**Homo sapiens PYROXD1 – Pyridine nucleotide-disulfide oxidoreductase domain-containing protein 1**

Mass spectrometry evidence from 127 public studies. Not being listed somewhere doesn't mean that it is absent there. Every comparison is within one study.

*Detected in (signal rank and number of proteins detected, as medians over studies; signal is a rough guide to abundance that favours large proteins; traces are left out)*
- soleus muscle: rank 1300 of 5800 (1 study)
- Caco-2 cells: rank 2700 of 5500 (2 studies)
- bone marrow mesenchymal stem cells: rank 3300 of 7100 (1 study)
- intestinal organoid monolayers (Homo sapiens with microbial community): rank 3100 of 6300 (1 study)
- 22Rv1 cells: rank 3200 of 6600 (2 studies, 2700 to 3700)
- A375 cells: rank 3300 of 6800 (5 studies, 3200 to 4500)
- mammary epithelial and breast cancer cell lines: rank 2600 of 4300 (1 study)
- urothelial cells: rank 3500 of 7500 (1 study)
- UM-UC-3 cells: rank 3000 of 5200 (1 study)
- BLM cells: rank 3700 of 7700 (1 study)
- renal proximal tubular epithelial cells (Homo sapiens with BK polyomavirus): rank 3600 of 7500 (1 study)
- HL-60 cells: rank 3200 of 5900 (1 study)
- urothelial cells (Homo sapiens with BK polyomavirus): rank 3600 of 7500 (1 study)
- renal proximal tubular epithelial cells: rank 3700 of 7500 (1 study)
- MM.1S cells: rank 3500 of 6900 (4 studies, 3200 to 4500)
- OPM-2 cells: rank 3900 of 8100 (1 study)
- Huh7 cells (Homo sapiens with Severe acute respiratory syndrome coronavirus 2): rank 2800 of 4200 (1 study)
- LS180 cells: rank 4600 of 11000 (1 study)
- SNU-C5 cells (Homo sapiens with Escherichia coli): rank 4200 of 9100 (1 study)
- LS1034 cells: rank 3900 of 7900 (1 study)
- HEK293T cells: rank 3900 of 7700 (6 studies, 2600 to 5400)
- KMS-34 cells: rank 3100 of 4700 (1 study)
- mesenchymal stem cells: rank 3900 of 7500 (1 study)
- SK-MEL-28 cells: rank 4700 of 11000 (1 study)
- SW1463 cells: rank 4200 of 8600 (1 study)
- SNU-C5 cells: rank 4100 of 8000 (1 study)
- osteoblasts: rank 3900 of 7100 (1 study)
- lymphoma cell lines: rank 4500 of 9100 (1 study)
- DLD-1 cells: rank 4600 of 8900 (3 studies, 4300 to 6000)
- MCF7 cells: rank 3900 of 6400 (1 study)
- HCT116 cells: rank 4600 of 8800 (4 studies, 3700 to 5100)
- HT-1080 cells: rank 4600 of 8900 (1 study)
- LPS141 cells: rank 4500 of 8200 (1 study)
- OV81.2 cells: rank 4200 of 7200 (1 study)
- AML cells: rank 4100 of 6600 (1 study)
- U2OS cells: rank 4400 of 7500 (4 studies, 2500 to 4900)
- Flp-In 293 cells: rank 4500 of 7700 (1 study)
- Jurkat cells: rank 4500 of 7700 (5 studies, 2100 to 5800)
- 1321N1 cells: rank 5400 of 11000 (1 study)
- RKO cells: rank 4200 of 6500 (2 studies, 3800 to 4500)
- HCCLM3 cells: rank 4000 of 5800 (1 study)
- HAP1 cells: rank 4600 of 7600 (5 studies, 4400 to 6600)
- SUM159PT cells: rank 4200 of 6400 (1 study)
- CD8+ CAR-T cells: rank 4200 of 6400 (1 study)
- SEM cells: rank 4800 of 8100 (1 study)
- K029A cells: rank 4300 of 6600 (1 study)
- giant cell tumor of bone cells: rank 4500 of 7000 (1 study)
- THP-1 cells: rank 4300 of 6400 (3 studies, 4000 to 4500)
- SW620 cells: rank 4800 of 7900 (1 study)
- osteosarcoma cells: rank 4500 of 7100 (1 study)
- KCNR cells: rank 5000 of 8700 (1 study)
- U1 cells (Homo sapiens with Human immunodeficiency virus 1): rank 4400 of 6400 (1 study)
- HaCaT cells (Homo sapiens with Human alphaherpesvirus 1): rank 4400 of 6600 (1 study)
- OVCAR-8 cells: rank 4400 of 6600 (1 study)
- foreskin fibroblasts: rank 4600 of 7200 (1 study)
- placenta barrier model: rank 4600 of 7000 (1 study)
- T-REx-293 cells: rank 5300 of 8900 (1 study)
- retinal pigment epithelium: rank 4700 of 7100 (1 study)
- SK-N-BE(2) cells: rank 4900 of 7600 (1 study)
- MAST109 cells: rank 5300 of 8700 (1 study)
- prostate cancer cells: rank 5500 of 9600 (1 study)
- OCI-Ly1 cells: rank 5000 of 7900 (1 study)
- HMy2.C1R cells: rank 5000 of 7700 (1 study)
- A549-hACE2 cells (Homo sapiens with Severe acute respiratory syndrome coronavirus 2): rank 4700 of 6700 (1 study)
- colon organoids: rank 5000 of 7400 (1 study)
- pancreatic tumor: rank 5000 of 7600 (1 study)
- U937 cells: rank 4900 of 7300 (1 study)
- MFM223 and MDA-MB-231 cells: rank 4800 of 6900 (1 study)
- LP-1 cells: rank 5200 of 8100 (1 study)
- MDA-MB-468 cells: rank 6100 of 11000 (1 study)
- SW480 cells: rank 5300 of 8200 (2 studies, 4700 to 5900)
- MV4-11 cells: rank 5400 of 8400 (2 studies, 5100 to 5800)
- SK-MEL-147 cells: rank 5300 of 8000 (1 study)
- HaCaT cells: rank 5400 of 8400 (3 studies, 4400 to 6200)
- Mast97 cells: rank 5600 of 8700 (1 study)
- NCI-H929 cells: rank 5500 of 8500 (1 study)
- kidney tubular epithelial cells: rank 5700 of 9200 (1 study)
- PC-3 cells: rank 5700 of 9000 (1 study)
- HEK293 Flp-In cells: rank 5600 of 8400 (1 study)
- LNCaP cells: rank 5700 of 8800 (1 study)
- NCI-H660 cells: rank 5900 of 9500 (1 study)
- RC-K8 cells: rank 5400 of 7800 (1 study)
- D283 Med cells: rank 6000 of 9600 (1 study)
- JJN-3 cells: rank 5700 of 8400 (1 study)
- HEK293 cells: rank 5900 of 8900 (7 studies, 4200 to 6200)
- SH-SY5Y cells: rank 6000 of 9000 (4 studies, 4300 to 6500)
- ARPE-19 cells: rank 5800 of 8300 (1 study)
- Huh7 cells: rank 6900 of 11000 (1 study)
- induced pluripotent stem cells: rank 6600 of 9600 (1 study)
- embryoid bodies: rank 6600 of 9500 (1 study)

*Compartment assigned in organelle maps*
- cytosol: U2OS cells, NCI-H2009 cells, HEK293 cells
- cytosol, including cytoskeleton: MCF7 cells

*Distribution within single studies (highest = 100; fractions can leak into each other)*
- kidney cancer cell lines 100, haematopoietic and lymphoid cancer cell lines 93, pleura cancer cell lines 90, large intestine cancer cell lines 74, down to prostate cancer cell lines 37
- T47D cells 100, BT-20 cells 97, CAL-51 cells 84, HCC38 cells 76, down to MDA-MB-157 cells 48
- HPB-ALL cells 100, Jurkat cells 94, TALL-104 cells 93, MOLT-17 cells 89, down to COG-LL-394h cells 22
- BLM cells 100, LPS141 cells 68, SK-MEL-147 cells 38, Jurkat cells 38, down to MCF7 cells 14

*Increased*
- EBV infection (2 days) vs uninfected, in primary B cells isolated from human peripheral blood and cultured: 2-fold (n=3)
- EBV infection (4 days) vs uninfected, in primary B cells isolated from human peripheral blood and cultured: 1.5-fold (n=3)
- TNFa-mix vs untreated, in human Caco-2 cells: quantified only in TNFa-mix (n=6)
- SARS-CoV-2 infection (24 h) vs mock, in human Calu-3 cells: 1.3-fold (n=3)
- differentiated cells vs stem cells, in differentiated epithelial cells of human colon organoids grown in vitro vs stem cells of human colon organoids grown in vitro: 2.2-fold (n=3)
- day 8 vs day 0 of neuronal differentiation, in H9 human embryonic stem cells differentiating into induced neurons by NGN2 induction: 1.5-fold (n=2)
- day 10 vs day 0 of neuronal differentiation, in H9 human embryonic stem cells differentiating into induced neurons by NGN2 induction: 1.5-fold (n=2)
- day 12 vs day 0 of neuronal differentiation, in H9 human embryonic stem cells differentiating into induced neurons by NGN2 induction: 1.7-fold (n=2)
- day 7 of neuronal induction vs undifferentiated iPSCs, in human iPSC-derived cells carrying doxycycline-inducible NGN2, cultured feeder-free: 1.5-fold (n=3)
- day 3 of neuronal differentiation vs undifferentiated iPSCs, in human KOLF2.1J iPSCs differentiated into neurons in culture: 1.8-fold (n=5)
- day 7 of neuronal differentiation vs undifferentiated iPSCs, in human KOLF2.1J iPSCs differentiated into neurons in culture: 2.5-fold (n=5)
- day 10 of neuronal differentiation vs undifferentiated iPSCs, in human KOLF2.1J iPSCs differentiated into neurons in culture: 2.1-fold (n=5)
- day 14 of neuronal differentiation vs undifferentiated iPSCs, in human KOLF2.1J iPSCs differentiated into neurons in culture: 2.6-fold (n=5); this study has 2 more such comparisons
- apical-out suspension culture vs Matrigel culture, both in differentiation medium for 6 days, in human jejunal enteroids derived from adult stem cells: 2.6-fold (n=4)
- erdafitinib-resistant vs parental, in human JMSU1 bladder cancer cells: 1.5-fold (n=3)
- activation for 6 h vs unstimulated, in human Jurkat T cells: 1.6-fold (n=3)
- large cell neuroendocrine carcinoma vs adenocarcinoma, in early-stage non-small cell lung cancer tumours: 1.3-fold (n=10)
- wheldone (1 µM, 24 h) vs DMSO, in human OV231 ovarian cancer cells: 1.7-fold (n=3)
- 12 h after enzymatic dissociation vs undissociated monolayer, in human induced pluripotent stem cell-derived retinal pigment epithelium monolayers: 1.4-fold (n=3)
- 48 h after enzymatic dissociation vs undissociated monolayer, in human induced pluripotent stem cell-derived retinal pigment epithelium monolayers: 1.3-fold (n=3)

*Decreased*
- vemurafenib (24 h) vs untreated, in human A375 melanoma cells: 1.6-fold (n=3)
- riboflavin-deficient vs 1 µM riboflavin medium, 96 h, in human A375 melanoma cells: 5-fold (n=5)
- riboflavin-deficient vs 1 µM riboflavin medium, 144 h, in human A375 melanoma cells: quantified only in riboflavin 144 h (n=5)
- gefitinib (48 h) vs untreated, both with control siRNA, in human A431 epidermoid carcinoma cells: 1.4-fold (n=3)
- CB039 (24 h) vs DMSO, in human HCT-116 colon cancer cells: 1.7-fold (n=4)
- MFN2 knockout vs wild type, in human HEK293 cells: 2.1-fold (n=5)
- iPSC 201B7 vs parental dermal fibroblasts, in human induced pluripotent stem cells 201B7 vs human dermal fibroblasts HDF1388 in culture: 1.5-fold (n=3)
- differentiation day 1 (24 h) vs proliferating myoblasts (day -1), in immortalized human KM155C25 skeletal muscle satellite cells: 1.6-fold (n=3)
- MALAT1 knockdown vs negative control, in human LM3 hepatocellular carcinoma cells: quantified only in control (n=3)
- tamoxifen-resistant (TAMR) cells with 4-hydroxytamoxifen vs parental cells in normal medium, in human MCF7 breast cancer cells: quantified only in parental (n=3)
- palbociclib (7 days) vs DMSO, in serum-containing medium, in human MDA-MB-231 breast cancer cells: 1.4-fold (n=2)
- palbociclib (7 days) vs DMSO, serum-free medium for the last 24 h, in human MDA-MB-231 breast cancer cells: 1.5-fold (n=3)
- E14 (1 µM, 18 h) vs DMSO, in human MM.1S multiple myeloma cells: 1.6-fold (n=4)
- 100 nM crenolanib vs DMSO control, in human MOLM-14 acute myeloid leukemia cells: 1.5-fold (n=3)
- crenolanib plus HPI-1 combination vs DMSO control, in human MOLM-14 acute myeloid leukemia cells: 1.3-fold (n=3)
- RMC-7977 (168 h) vs DMSO, in human PANC-1 pancreatic cancer cells: 1.6-fold (n=3)
- 5 uM brequinar (24 h) vs DMSO, in human PaTu-8902 pancreatic cancer cells: 1.5-fold (n=3)
- 500 nM brequinar (7 days) vs DMSO, in human PaTu-8902 pancreatic cancer cells: 2.2-fold (n=3)
- 5 uM brequinar (7 days) vs DMSO, in human PaTu-8902 pancreatic cancer cells: 1.7-fold (n=3)
- 500 nM brequinar (24 h) vs DMSO, in human PaTu-8988T pancreatic cancer cells: 1.4-fold (n=3)
- 5 uM brequinar (24 h) vs DMSO, in human PaTu-8988T pancreatic cancer cells: 1.5-fold (n=3)
- day 3 vs day 0 of neuronal induction, 2D culture, in human ReNcell neural stem cells differentiated into neurons: 1.5-fold (n=2)
- DON plus prostratin vs untreated, in human U1 promonocytic cells latently infected with HIV-1: 1.4-fold (n=3)
- DON plus prostratin vs untreated, in human U937 promonocytic cells: 1.5-fold (n=3)

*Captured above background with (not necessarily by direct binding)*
- FLAG-PYROXD1 pull-down vs parental control, without NADP+, in anti-FLAG immunoprecipitates from human HEK293 cells expressing FLAG-PYROXD1 vs anti-FLAG immunoprecipitates from human HEK293 cells (parental): 1700-fold (n=3)
- FLAG-PYROXD1 pull-down vs parental control, with NADP+, in anti-FLAG immunoprecipitates from human HEK293 cells expressing FLAG-PYROXD1 vs anti-FLAG immunoprecipitates from human HEK293 cells (parental): 890-fold (n=3)
- APEX2-ULK1 vs APEX2 alone, both with FIP200 siRNA, in APEX2 proximity-labelling streptavidin pull-downs from human HEK293 Flp-In T-REx cells: 3.1-fold (n=3)
- EV RNA-tagged pull-down vs control, 3 h co-incubation, in RNA-binding protein pull-downs from human Jurkat T cells co-incubated with EVs from RBE cells: quantified only in EV RNA 3 h (n=3)
- EV RNA-tagged pull-down vs control, 5 h co-incubation, in RNA-binding protein pull-downs from human Jurkat T cells co-incubated with EVs from RBE cells: quantified only in EV RNA 5 h (n=3)

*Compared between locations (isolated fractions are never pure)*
- nucleus vs cytosol, resting cells, in Homo sapiens CD4+ T cells: 3.5-fold lower (n=3)
- membrane/organelle fraction vs cytosol, resting cells, in Homo sapiens CD4+ T cells: 3.1-fold lower (n=3)

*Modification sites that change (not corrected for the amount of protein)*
- K109 acetylation (Q8WU10): HDAC3 knockout with catalytically inactive HDAC3 vs wild type, in human HAP1 cells: 1.4-fold lower (n=3)
- K201 acetylation (Q8WU10): HDAC3 knockout with catalytically inactive HDAC3 vs wild type, in human HAP1 cells: 1.8-fold lower (n=3)